PDE7A – High affinity 3',5'-cyclic-AMP phosphodiesterase 7A in Homo sapiens

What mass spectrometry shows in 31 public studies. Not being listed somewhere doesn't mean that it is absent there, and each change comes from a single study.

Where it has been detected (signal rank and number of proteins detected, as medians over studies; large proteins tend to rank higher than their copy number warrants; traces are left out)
RS4;11 cells  no. 2400 of 5800 (1 study)
blastocyst  no. 2600 of 5800 (1 study)
KG-1a cells  no. 2700 of 6000 (1 study)
A375 cells  no. 3500 of 9000 (1 study)
KG-1 cells  no. 3100 of 6000 (1 study)
2-cell embryo  no. 3100 of 6100 (1 study)
KBM-7 cells  no. 3500 of 7500 (1 study)
MV4-11 cells  no. 3300 of 6700 (2 studies, 3100 to 3500)
OPM-2 cells  no. 3800 of 8100 (1 study)
germinal vesicle oocytes  no. 3400 of 6000 (1 study)
ME-1 cells  no. 3300 of 5800 (1 study)
MOLT-4 cells  no. 3200 of 5000 (1 study)
OVCAR-8 cells  no. 3700 of 6000 (1 study)
MM.1S cells  no. 4100 of 7100 (2 studies, 2800 to 5400)
OCI-AML3 cells  no. 4100 of 6000 (1 study)
MCF-7 cells  no. 4600 of 7400 (1 study)
D283 Med cells  no. 6200 of 9600 (1 study)
NCI-H660 cells  no. 6200 of 9500 (1 study)
JJN-3 cells  no. 5900 of 8400 (1 study)
COR-L24 cells  no. 5900 of 8500 (1 study)

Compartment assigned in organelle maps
nucleus (UniProt gives cytoplasm and cytosol)  NCI-H1568 cells

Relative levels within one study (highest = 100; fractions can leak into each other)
MDA-MB-157 cells 100, HCC1419 cells 96, MCF7 cells 91, CAL-51 cells 61, down to SUM149PT cells 39
P12-ICHIKAWA cells 100, COG-LL-332h cells 96, MOLT-13 cells 87, MOLT-4 cells 86, down to A3 cells 25

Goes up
human Calu-3 lung adenocarcinoma cells | ancestral SARS-CoV-2 (7 days) vs UV-inactivated ancestral virus | 1.4x (n=3)
embryoid bodies differentiated from human H9 embryonic stem cells vs human H9 embryonic stem cells | embryoid body differentiation vs undifferentiated stem cells | 1.8x (n=3)
embryoid bodies differentiated from human HS980 embryonic stem cells vs human HS980 embryonic stem cells | embryoid body differentiation vs undifferentiated stem cells | 1.3x (n=3)
human HCT-116 colon cancer cells | CB039 (24 h) vs DMSO | 1.5x (n=4)
human induced pluripotent stem cells differentiated into keratinocytes in culture | passage 0 vs day 17 of differentiation | 2.6x (n=5)
human SU-DHL-6 diffuse large B cell lymphoma cells | DOT1L inhibitor plus EZH2 inhibitor vs DMSO | 1.9x (n=4)

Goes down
proliferative early-passage human IMR90 lung fibroblasts | serum starvation (0.01% FBS, 1 day) vs complete medium | quantified only in untreated (n=3)
pancreatic cells differentiated in vitro from human embryonic stem cell line HUES8 | day 59 duct-like organoids vs day 13 pancreatic progenitors | 1.8x (n=3)
human SH-SY5Y neuroblastoma cells | differentiation for 10 days vs undifferentiated, wild type | quantified only in WT undifferentiated (n=3)

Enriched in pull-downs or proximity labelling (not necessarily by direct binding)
streptavidin pull-downs of biotinylated proteins from human T-REx Flp-In HEK293 cells expressing Flag-miniTurbo | miniTurbo-NEDD4-1 proximity labeling vs miniTurbo alone | 31x (n=2)

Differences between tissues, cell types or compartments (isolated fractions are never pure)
Homo sapiens CD4+ T cells | nucleus vs cytosol, resting cells | 2.9x lower (n=3)
Homo sapiens CD4+ T cells | membrane/organelle fraction vs cytosol, resting cells | 2.4x lower (n=3)

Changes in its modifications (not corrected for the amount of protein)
S113 phosphorylation (Q13946): human pluripotent stem cells differentiating into cerebral organoids | 8 days vs 0 min of differentiation | 2.4x higher (n=4)
S84 phosphorylation (Q13946): left ventricle myocardium of adult humans | advanced heart failure vs non-failing control | 1.7x lower (n=8)
S84 phosphorylation (Q13946): human RPE-1 retinal pigment epithelial cells | DYRK1A(WT)-SFB overexpression vs parental | 1.3x lower (n=4)
S84 phosphorylation (Q13946): human pluripotent stem cells differentiating into cerebral organoids | 4 days vs 0 min of differentiation | 2.2x higher (n=4)
S84 phosphorylation (Q13946): human pluripotent stem cells differentiating into cerebral organoids | 8 days vs 0 min of differentiation | 1.8x higher (n=4)
S84 phosphorylation (Q13946): human T24 bladder cancer cells | hypoxia and glucose deprivation vs normoxia and glucose-replete | 2.1x lower (n=3)
S97 phosphorylation (Q13946): human ML-1 cells | 10% serum (10 min) vs untreated | 2.3x lower (n=4)